== Candida albicans orf19.13997 (Arf family guanine nucleotide exchange factor) ==

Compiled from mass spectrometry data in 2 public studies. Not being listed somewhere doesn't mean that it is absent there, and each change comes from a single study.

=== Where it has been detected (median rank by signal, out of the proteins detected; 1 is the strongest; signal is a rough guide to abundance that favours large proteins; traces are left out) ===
- cultured cells — #1900 of 3300 (1 study)
- bone marrow-derived macrophages (Mus musculus with Candida albicans) — #3800 of 9300 (1 study)

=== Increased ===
- Lee medium vs YNB minimal medium [Candida albicans SC5314 cells]: 3.2x (n=4)
- Spider medium vs YNB minimal medium [Candida albicans SC5314 cells]: 4x (n=4)